# srsf5b (Serine/arginine-rich splicing factor 5) in Danio rerio

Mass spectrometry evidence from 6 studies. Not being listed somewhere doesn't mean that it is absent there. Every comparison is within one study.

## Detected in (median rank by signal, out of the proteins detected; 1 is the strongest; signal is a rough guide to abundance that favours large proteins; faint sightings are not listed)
endothelial cells: #460 of 2000 (1 study)
larval trunk: #2000 of 5700 (1 study)
eye: #1600 of 2700 (1 study)
ventricle: #2300 of 5000 (1 study)
liver: #2400 of 5200 (1 study)
atrium: #2600 of 5300 (1 study)
PAC2 cells: #3200 of 6400 (1 study)